# Coiled-coil-helix-coiled-coil-helix domain containing 2 (A0A0D9SB46) in Chlorocebus sabaeus

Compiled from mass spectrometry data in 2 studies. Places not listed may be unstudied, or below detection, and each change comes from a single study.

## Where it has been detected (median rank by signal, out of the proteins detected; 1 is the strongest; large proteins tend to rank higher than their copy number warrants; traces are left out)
- COS-7 cells: rank 970 of 7900 (1 study)
- Vero E6 cells: rank 1800 of 6100 (1 study)
- Vero E6 cells (Chlorocebus sabaeus with Severe acute respiratory syndrome coronavirus 2): rank 4200 of 6100 (1 study)

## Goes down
- SARS-CoV-2 infection (24 h) vs mock [Vero E6 African green monkey kidney cells]: 2.9-fold (n=3)